PDXDC1, Uncharacterized protein, Gallus gallus

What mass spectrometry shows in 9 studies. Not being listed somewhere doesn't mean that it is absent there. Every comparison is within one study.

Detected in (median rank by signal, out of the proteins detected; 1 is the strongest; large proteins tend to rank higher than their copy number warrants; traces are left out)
- liver  rank 420 of 5300 (1 study)
- bursa of Fabricius (Gallus gallus with Reticuloendotheliosis virus)  rank 830 of 5600 (1 study)
- chondrogenic micromass culture  rank 2300 of 5900 (1 study)
- embryonic fibroblasts  rank 1600 of 2300 (1 study)
- DT40 cells  rank 2800 of 5100 (2 studies, 2700 to 2800)
- midbrain  rank 3700 of 5800 (1 study)
- brain  rank 3900 of 6300 (1 study)

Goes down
- day 15 vs day 1 of chondrogenic culture, in chondrogenic micromass cultures from chicken embryonic limb bud chondroprogenitor cells: 2.2-fold (n=3)
- day 6 vs day 1 of chondrogenic culture, in chondrogenic micromass cultures from chicken embryonic limb bud chondroprogenitor cells: 2.7-fold (n=3)

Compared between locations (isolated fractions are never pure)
- migrasomes (collagen) vs cell body, in Gallus gallus embryo cells: 1.6-fold lower (n=3)
- migrasomes (trypsin) vs cell body, in Gallus gallus embryo cells: 1.7-fold lower (n=2)